**Mus musculus Rbm27 – RNA-binding protein 27 [Q5SFM8]**

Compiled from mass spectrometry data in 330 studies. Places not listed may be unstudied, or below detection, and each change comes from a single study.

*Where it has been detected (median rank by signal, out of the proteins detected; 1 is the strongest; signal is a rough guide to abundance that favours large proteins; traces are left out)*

• spermatocytes — #860 of 7000 (1 study)
• naive CD4+ T cells — #680 of 3800 (3 studies, 650 to 1900)
• round spermatids — #1200 of 6100 (2 studies, 720 to 1600)
• Th17 cells — #1200 of 6000 (1 study)
• E0771 cells — #1200 of 6000 (1 study)
• blood progenitor cells — #1600 of 8300 (1 study)
• ML-1 cells — #1500 of 7000 (1 study)
• pluripotent stem cells — #1500 of 7000 (1 study)
• activated CD4+ T cells — #1200 of 4600 (2 studies, 860 to 1600)
• immortalized macrophages — #1300 of 4900 (1 study)
• embryonic stem cells — #1300 of 5000 (25 studies, middle half 1200 to 1800)
• lymph node T cells — #1600 of 7000 (1 study)
• colon epithelium (Mus musculus with Citrobacter rodentium) — #1500 of 6300 (1 study)
• spleen B cells — #1500 of 5900 (2 studies, 1400 to 1600)
• embryo head — #1700 of 7400 (1 study)
• B cells — #1700 of 6800 (2 studies, 1600 to 1700)
• CGR8 cells — #1600 of 6000 (1 study)
• Th2 cells — #1700 of 7200 (2 studies, 1500 to 2000)
• activated B cells — #1800 of 7800 (2 studies, 1400 to 2300)
• intestine — #1900 of 7800 (2 studies, 1500 to 2300)
• KP-1 cells — #1300 of 3600 (1 study)
• blood myeloid cells — #1700 of 6000 (1 study)
• NIH-3T3 cells — #1900 of 6800 (3 studies, 1600 to 3300)
• bone marrow inflammatory monocytes — #1900 of 6700 (1 study)
• naive CD8+ T cells — #1600 of 4700 (2 studies, 1500 to 1700)
• LLC cells — #1800 of 5500 (1 study)
• T cells — #1900 of 6100 (3 studies, 1800 to 2700)
• gastruloids — #1700 of 5000 (1 study)
• blastocyst — #1600 of 4400 (3 studies, 1200 to 1700)
• cytotoxic T cells — #2000 of 6600 (5 studies, 1500 to 2500)
• T-cell blasts — #1600 of 4100 (1 study)
• spermatogonia — #1900 of 5900 (2 studies, 1900 to 2000)
• head — #1900 of 5800 (1 study)
• immortalized bone marrow-derived macrophages — #1800 of 5100 (3 studies, 1300 to 2600)
• marginal zone B cells — #1800 of 4900 (1 study)
• splenic marginal zone B cells — #1800 of 4900 (1 study)
• CD8+ T cells — #2100 of 6500 (14 studies, middle half 1500 to 2200)
• KPK cells — #1600 of 3700 (1 study)
• bone marrow pro/pre-B cells — #1700 of 4200 (1 study)
• B16-F10 cells — #2300 of 7400 (1 study)
• hepatoma cells — #2500 of 8600 (1 study)
• anterior presomitic mesoderm — #2300 of 7500 (1 study)
• inhibitory forebrain neurons — #1700 of 3800 (1 study)
• neural stem cells — #2100 of 6000 (2 studies, 2100 to 2200)
• somites — #2400 of 7500 (1 study)
• pre-B cells — #1500 of 3100 (1 study)
• activated splenocytes — #2000 of 5000 (1 study)
• distal colon — #2100 of 6000 (1 study)
• LM3 cells — #2100 of 5800 (1 study)
• MutuDC cells — #2200 of 6400 (1 study)
• leukemia stem cells — #2200 of 6100 (2 studies, 1900 to 2500)
• embryo — #2100 of 5700 (1 study)
• B16 cells — #2100 of 5600 (1 study)
• Ba/F3 cells — #2000 of 4900 (3 studies, 1800 to 2100)
• AML cells — #2100 of 5600 (1 study)
• proximal colon — #2200 of 5900 (1 study)
• testis — #2300 of 6600 (6 studies, 1600 to 4000)
• ileum — #2200 of 6100 (1 study)
• colon epithelial cells — #2200 of 5800 (4 studies, 1300 to 2500)
• bone marrow neutrophils — #1900 of 4200 (1 study)
• Neuro-2a cells — #2400 of 6900 (3 studies, 1900 to 2900)
• embryonic cerebral cortex — #2300 of 6200 (2 studies, 2300 to 2400)
• CD4+ T cells — #2500 of 7100 (7 studies, 1300 to 2800)
• podocytes — #2600 of 7400 (1 study)
• BMA3.1A7 cells — #2200 of 5500 (1 study)
• embryonic fibroblasts — #2400 of 6500 (16 studies, middle half 2100 to 2900)
• bone marrow-derived macrophages — #2400 of 6100 (7 studies, 1200 to 4300)
• neocortex — #2200 of 5100 (1 study)
• lineage-negative bone marrow cells — #1900 of 4000 (1 study)
• hepatocytes — #2500 of 6600 (3 studies, 2100 to 2700)
• spinal cord stem cell cultures — #2200 of 4900 (1 study)
• thymus — #2700 of 7900 (2 studies, 1600 to 3900)
• mammary tumor cells — #1600 of 2700 (1 study)
• posterior presomitic mesoderm — #2700 of 7400 (1 study)
• natural killer cells — #2100 of 4600 (2 studies, 1400 to 2900)
• preMegE bone marrow progenitors — #2100 of 4200 (1 study)
• preCFU-E bone marrow progenitors — #2100 of 4400 (1 study)
• peritoneal exudate cells — #2200 of 4700 (1 study)
• small cell lung cancer cells — #2500 of 5700 (1 study)
• femur — #2600 of 6200 (1 study)
• mini-oocytes — #2600 of 6000 (1 study)
• spleen — #3000 of 7800 (8 studies, middle half 2700 to 3800)
• cortical neurons — #2700 of 6000 (5 studies, 2600 to 3300)
• intestinal crypts — #2100 of 3800 (2 studies, 1800 to 2400)
• CLU177 cells — #2200 of 4100 (1 study)
• large intestine — #2900 of 7300 (1 study)
• AML12 cells — #2100 of 3700 (1 study)
• microglia — #2700 of 6100 (6 studies, 2300 to 4000)
• tenocytes — #2800 of 6200 (1 study)
• mast cells — #2900 of 6600 (1 study)
• neural retina — #2800 of 6200 (2 studies, 2800 to 2900)
• Pfa1 embryonic fibroblasts — #1900 of 2800 (1 study)
• fibroblasts — #2900 of 6400 (2 studies, 2500 to 3200)
• cortical neurons (Mus musculus with West Nile virus) — #2500 of 4800 (1 study)
• glomeruli — #3500 of 9700 (1 study)
• late 2-cell embryo — #2600 of 5200 (2 studies, 1900 to 3300)
• intestinal organoids — #2400 of 4400 (2 studies, 1800 to 3100)
• C2C12 cells — #2900 of 6100 (2 studies, 2300 to 3400)
• pancreatic islets — #3400 of 8400 (3 studies, 3100 to 3700)
• lung neutrophils — #2400 of 4200 (1 study)
• pelvis — #2900 of 6100 (1 study)
• hematopoietic progenitor cells — #3000 of 6600 (1 study)
• forebrain excitatory neurons — #2600 of 4700 (1 study)
• primary myoblasts — #2400 of 4100 (1 study)
• bone marrow — #3300 of 7600 (2 studies, 2800 to 3900)
• forearm bone — #3000 of 6400 (1 study)
• kidney medullary cells — #2500 of 4200 (1 study)
• late 1-cell embryo — #2800 of 5200 (2 studies, 1900 to 3700)
• muscle stem cells — #3200 of 6900 (1 study)
• retina — #2900 of 5400 (6 studies, 1200 to 3300)
• IMG microglial cells — #3500 of 7700 (2 studies, 3200 to 3800)
• NCU10K cells — #2400 of 3600 (1 study)
• liver endothelial cells — #2500 of 4100 (1 study)
• pancreatic cancer organoids — #2800 of 5100 (1 study)
• lung adenocarcinoma cells — #3000 of 5500 (1 study)
• MEF cells — #2900 of 5100 (1 study)
• RAW264.7 cells — #2900 of 5300 (3 studies, 2700 to 2900)
• liver sinusoidal endothelial cells — #3300 of 6500 (1 study)
• γδT17 cells — #3200 of 6100 (1 study)
• small intestine — #3200 of 6000 (2 studies, 1700 to 4600)
• lung tumor — #2900 of 5000 (2 studies, 2200 to 3700)
• J774A.1 cells — #3200 of 5900 (1 study)
• paw skin — #3500 of 6900 (2 studies, 3400 to 3500)
• Hepa 1-6 cells — #3200 of 6100 (2 studies, 2200 to 4300)
• mIMCD-3 cells — #3000 of 5100 (2 studies, 2200 to 3700)
• cerebellum — #3400 of 6600 (3 studies, 1100 to 4500)
• NSC-34 cells — #3300 of 6300 (1 study)
• Pfa1 cells — #2700 of 4100 (1 study)
• MIN6 cells — #3800 of 8300 (1 study)
• iKras PDAC cells — #3000 of 5100 (1 study)
• preosteoclasts — #3200 of 5600 (1 study)
• induced regulatory T cells — #2600 of 3800 (1 study)
• liver — #3400 of 6400 (28 studies, middle half 3000 to 4400)
• bone marrow monocytes — #2700 of 4100 (1 study)
• forebrain — #3700 of 7600 (1 study)
• intestinal epithelial cells — #3700 of 7300 (1 study)
• MH22a cells — #3400 of 6300 (1 study)
• skin fibroblasts — #3200 of 5400 (1 study)
• peritoneal macrophages — #3600 of 6800 (1 study)
• lung fibroblasts — #3700 of 7100 (1 study)
• neuroblastoma tumor — #4000 of 8200 (2 studies, 3700 to 4200)
• pancreatic cancer cells — #3700 of 7100 (1 study)
• kidney tubules — #3400 of 6100 (2 studies, 3100 to 3700)
• kidney — #3800 of 7400 (6 studies, 2900 to 4400)
• ovary — #3900 of 7900 (1 study)
• peritoneal mast cells — #3000 of 4700 (1 study)
• BV-2 cells — #3500 of 6200 (3 studies, 2700 to 4100)
• N9 microglia — #3500 of 6300 (1 study)
• macrophages — #3300 of 5500 (2 studies, 2900 to 3800)
• bEnd.3 cells — #3400 of 5600 (1 study)
• stomach — #4000 of 7700 (2 studies, 3900 to 4200)
• Paneth cells (Mus musculus with Salmonella enterica) — #3100 of 4600 (1 study)
• Hoxb8 progenitor cells — #3200 of 4800 (1 study)
• striatum — #4300 of 8800 (1 study)
• colon — #4400 of 8800 (3 studies, 2500 to 5000)
• brown adipose tissue — #3200 of 4700 (1 study)
• retinal progenitor cells — #3200 of 4700 (1 study)
• spinal cord neural stem cells — #3500 of 5400 (1 study)
• glomerulus — #3900 of 6300 (3 studies, 3600 to 4300)
• cardiac outflow tract — #3900 of 6200 (1 study)
• brain — #4400 of 7800 (5 studies, 3400 to 5300)
• cultured microglia — #4200 of 7000 (1 study)
• cerebral cortex — #4200 of 7200 (3 studies, 1800 to 5800)
• pancreas — #4400 of 7900 (1 study)
• kidney glomerulus — #4700 of 8800 (1 study)
• brain endothelial cells — #4300 of 7200 (1 study)
• lung — #4900 of 8800 (4 studies, 3600 to 5900)
• heart — #4000 of 6000 (2 studies, 3400 to 4600)
• astrocytes — #4300 of 6800 (2 studies, 4000 to 4600)
• subcutaneous white adipose tissue — #4200 of 6100 (1 study)
• cortical astrocytes — #4400 of 6500 (1 study)
• prefrontal cortex — #4300 of 6400 (1 study)
• skeletal muscle — #4800 of 7500 (2 studies, 4100 to 5500)
• gonadal white adipocytes — #4900 of 7600 (1 study)
• thoracic aorta — #5300 of 7900 (1 study)
• spinal cord macrophages — #5600 of 8400 (1 study)
• subcutaneous adipose tissue — #6000 of 8700 (1 study)
• visceral adipose tissue — #6100 of 8700 (1 study)

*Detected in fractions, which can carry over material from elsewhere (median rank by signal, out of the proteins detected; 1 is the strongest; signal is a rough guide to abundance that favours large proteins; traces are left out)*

• embryonic stem cells, nucleus — #480 of 6700 (1 study)
• pluripotent stem cells, chromatin — #440 of 5600 (1 study)
• embryonic stem cells, chromatin — #410 of 3400 (6 studies, 240 to 790)
• early differentiated embryonic stem cells, chromatin — #550 of 4200 (1 study)
• pachytene/diplotene/diakinesis spermatocytes, chromatin — #440 of 2000 (1 study)
• embryonic stem cells, nuclear extract — #550 of 3200 (2 studies, 450 to 660)
• iKras PDAC cells, RNA-bound proteins (OOPS interface) — #510 of 2600 (1 study)
• epiblast stem cells, chromatin — #790 of 4000 (1 study)
• brain, pericentric heterochromatin — #820 of 2800 (1 study)
• bone marrow, cytoplasm — #2100 of 7300 (1 study)
• bone marrow, membranes — #2400 of 8500 (1 study)

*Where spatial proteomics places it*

• nucleus, non-chromatin — E14TG2a cells
• nucleus — liver

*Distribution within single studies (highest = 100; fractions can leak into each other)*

• blastocyst 100, 8-cell embryo 61, morula 56, late 2-cell embryo 53, down to MII oocytes 31
• microglia 100, BV-2 cells 29, cultured microglia 22
• small intestine 100, liver 61, kidney 60, large intestine 60, down to gonadal adipose tissue 25
• paw skin 100, dorsal root ganglion 32, dorsal spinal cord 23
• fractions of neural stem cells: nucleus 100, whole 54, cytosol 46

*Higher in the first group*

• blastocysts from C57BL/6J female x PWK/PhJ male mice, cultured in vitro from 8-cell embryos vs full-grown oocytes of C57BL/6J female mice; blastocyst vs full-grown oocyte: 11-fold (n=2)
• decellularized extracellular matrix of colon from mice; DSS colitis day 80 vs healthy: 2.1-fold (n=5)
• hippocampus of 21-month-old male C57BL/6J mice; young plasma sEV injection vs PBS injection: 2.3-fold (n=4)
• immortalized bone-marrow-derived macrophages from mice; Pam3CSK4 priming then transfected Kdo2-lipid A vs untreated: 3-fold (n=3)
• immortalized mouse macrophages (wild type); LPS (6 h) vs untreated: 1.7-fold (n=3)
• immortalized mouse macrophages with CRISPR MARCKS knockout; LPS (24 h) vs untreated, in MARCKS knockout cells: 1.6-fold (n=3)
• intestinal epithelial cells isolated from the colon of mice; wild-type Citrobacter rodentium infection vs uninfected: 1.5-fold (n=2)
• mouse oocytes and preimplantation embryos; late 1-cell embryo vs MII oocyte: 1.7-fold (n=3)
• leukemia stem cell-enriched GFP+Kit+ bone marrow cells from mice transplanted with LSK cells transduced with an oncogene; AML1-ETO-driven vs MLL-AF9-driven leukemia: 1.8-fold (n=4)
• liver of adult male CD2F1 mice; C26 tumour-bearing cachexia vs PBS control, both vehicle-treated: 1.9-fold (n=4)
• mouse embryonic fibroblast (MEF) cells; osmotic stress (sucrose 450 mosm/L, 24 h) vs control medium, both mock transfected: 1.9-fold (n=5)
• mouse embryonic fibroblast (MEF) cells; osmotic stress (sucrose 450 mosm/L, 24 h) vs control medium, both Bpgm knockdown: 2.2-fold (n=5)

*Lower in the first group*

• brown adipose tissue of mice; Emc3 knockout vs floxed control: 1.7-fold (n=3)
• C2C12 mouse myoblast cells; Zbed6 knockout vs wild type: 1.6-fold
• mouse embryonic stem cell-derived gastruloids; 120 h vs 0 h: 1.7-fold (n=3)
• neutrophils differentiated from mouse Hoxb8 cells for 4 days vs mouse Hoxb8 cell-derived progenitors, before differentiation; day 4 neutrophils vs day 0 progenitors, control cells: 1.7-fold (n=3)
• oocytes isolated from mouse ovaries; postnatal day 15 vs day 10: 4.8-fold (n=6)

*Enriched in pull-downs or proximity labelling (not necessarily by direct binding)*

• anti-HA pull-downs from mouse B3 pre-B cells; HA-IKZF1 wild-type pull-down vs control cells pull-down: 26-fold (n=3)
• biotin-poly-dG (15-mer) pull-downs from brain lysate of 16-week-old C57BL/6J mice vs biotin-poly-dA (15-mer) pull-downs from brain lysate of 16-week-old C57BL/6J mice; poly-dG pull-down vs poly-dA pull-down: 19-fold (n=2)
• RNA-bound peptides from brain cells of 12-week-old wild-type and R6/2 Huntington's disease model mice; UV cross-linked vs non-cross-linked, R6/2 model: 74-fold (n=5)
• streptavidin pull-downs of EdU-labelled DNA-bound proteins from murine polyomavirus-infected C57 mouse embryonic fibroblasts; EdU pulse-chase (2 h) vs DMSO control with 2 h chase: quantified only in Chase EdU (n=5)
• nuclear extracts of mouse embryonic stem cells incubated with beads; Klf2 pull-down vs control pull-down: 2.3-fold (n=2, technical repeats)
• ChIP pull-downs of crosslinked chromatin from mouse R1E embryonic stem cells; TRF2 ChIP vs IgG ChIP: 2.5-fold (n=4)
• EU-RNA click-chemistry pull-downs from mouse embryonic stem cells; EU-labelled vs no-EU control, 0 h of NANOG degradation: quantified only in EU 0 h (n=3)
• EU-RNA click-chemistry pull-downs from mouse embryonic stem cells; EU-labelled vs no-EU control, 2 h of NANOG degradation: quantified only in EU 2 h (n=3)
• anti-BMAL1, anti-CLOCK and control IgG chromatin pull-downs from crosslinked nuclear extracts of kidney of adult C57BL/6N mice; BMAL1 pull-down vs control IgG: quantified only in Kidney BMAL1 (n=4)
• ChIP pull-downs of crosslinked chromatin from mouse liver; TRF2 ChIP vs IgG ChIP: 6.5-fold (n=4)
• chromatin immunoprecipitates from formaldehyde-crosslinked liver of C57BL/6N mice; BMAL1 pull-down vs IgG control, ZT7: 8.8-fold (n=4)
• benzonase-treated chromatin immunoprecipitates from formaldehyde-crosslinked liver of C57BL/6N mice; BMAL1 pull-down vs IgG control, with benzonase: 2.1-fold (n=4)
• chromatin immunoprecipitates from formaldehyde-crosslinked lung of C57BL/6N mice; BMAL1 pull-down vs IgG control, ZT7: quantified only in BMAL1 ZT7 (n=3)
• anti-BMAL1, anti-CLOCK and control IgG chromatin pull-downs from crosslinked nuclear extracts of lung of adult C57BL/6N mice; BMAL1 pull-down vs control IgG: quantified only in Lung BMAL1 (n=4)
• streptavidin pull-downs with biotinylated RNA oligonucleotides from lysate of mouse NSC-34 cells; Biotin-pd7SK pull-down vs scrambled Biotin-scr control: 3.8-fold (n=3)
• nucleic acid affinity pull-downs from lysates of mouse RAW 264.7 macrophages; double-stranded ISD vs single-stranded ISD DNA: 4.6-fold (n=4)
• nucleic acid affinity pull-downs from lysates of mouse RAW 264.7 macrophages; RNA:ISD hybrid vs single-stranded ISD DNA: 3.1-fold (n=4)

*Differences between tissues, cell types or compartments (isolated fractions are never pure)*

• FACS-sorted cells from mouse embryonic stem cell-derived gastruloids; BFP-positive vs reporter-negative cells: 1.6-fold higher (n=3)
• Mus musculus; villi vs crypts, both pair-fed: 2-fold higher (n=7)
• Mus musculus nuclear extract; lung vs liver, ZT7: 3.3-fold lower (n=3)
• mouse neural stem cells; nucleus vs whole cell input: 1.8-fold higher (n=4)
• mouse neural stem cells; nucleus vs cytosol: 2.1-fold higher (n=4)
• Mus musculus T-cell blasts; TIS vs parental cell lysate: 6-fold lower (n=3)

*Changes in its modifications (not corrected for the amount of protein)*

• S120 phosphorylation (Q5SFM8): mouse Ba/F3 pro-B cells expressing JAK2; JAK2 V617F vs wild-type JAK2, both untreated: 4.2-fold lower (n=4)
• S120 phosphorylation (Q5SFM8): mouse Ba/F3 pro-B cells expressing JAK2; EPO vs untreated, wild-type JAK2: 1.7-fold lower (n=4)
• S120 phosphorylation (Q5SFM8): mouse Ba/F3 pro-B cells expressing JAK2; ruxolitinib and EPO vs EPO alone, wild-type JAK2: 1.6-fold lower (n=4)
• S128 phosphorylation (Q5SFM8): mouse Ba/F3 pro-B cells expressing JAK2; EPO vs untreated, wild-type JAK2: 1.9-fold lower (n=4)
• S566 phosphorylation (Q5SFM8): mouse embryonic stem cells grown in SILAC medium; etoposide (0.5 µM, 4 h) vs untreated: 2-fold lower (n=2)
• S928 phosphorylation (Q5SFM8): cultured hippocampal neurons from mouse embryos (DIV21); high KCl (56 mM, 5 min) vs low KCl (5.6 mM, 5 min): 2.9-fold higher (n=4)
• T447 phosphorylation (Q5SFM8): mouse embryonic stem cells grown in SILAC medium; etoposide (0.5 µM, 4 h) vs untreated: 1.8-fold lower (n=2)